Cerotic acid

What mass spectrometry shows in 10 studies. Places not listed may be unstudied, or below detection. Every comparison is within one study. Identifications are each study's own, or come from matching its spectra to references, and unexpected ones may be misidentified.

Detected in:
- blood plasma (Homo sapiens)  2 studies
- basal ganglia (Mus musculus)  2 studies
- cerebellum (Mus musculus)  2 studies
- cerebral cortex (Mus musculus)  2 studies
- hippocampus (Mus musculus)  2 studies
- hypothalamus (Mus musculus)  2 studies
- medulla (Mus musculus)  2 studies
- midbrain (Mus musculus)  2 studies
- olfactory bulb (Mus musculus)  2 studies
- pons (Mus musculus)  2 studies
- thalamus (Mus musculus)  2 studies
- cultured cells (Chlamydomonas reinhardtii)  1 study
- fruit (Fragaria x ananassa)  1 study
- liver (Homo sapiens)  1 study
- blood serum (Homo sapiens)  1 study
- leaf (Lactuca sativa)  1 study
- fruit (Malus domestica)  1 study
- feces (Mus musculus)  1 study
- whole plant (Oryza sativa)  1 study

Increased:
- high-cellulose purified diet vs low-fiber purified diet, both with anti-PD-1 — feces of female C57BL/6J mice bearing subcutaneous tumors — 1.9-fold (n=6)
- high-cellulose purified diet with 1.9% inulin vs low-fiber purified diet, both with anti-PD-1 — feces of female C57BL/6J mice bearing subcutaneous tumors — 2.3-fold (n=6)
- high-cellulose purified diet with 8% inulin vs low-fiber purified diet, both with anti-PD-1 — feces of female C57BL/6J mice bearing subcutaneous tumors — 1.9-fold (n=6)
- Ldlr knockout vs wild type, both on high cholesterol/high fat diet — thioglycollate-elicited peritoneal macrophages of male mice — 1.7-fold (n=9)

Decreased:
- 16 weeks vs 3 weeks old — cerebellum of male and female C57BL/6NCrl mice — 1.6-fold (n=16)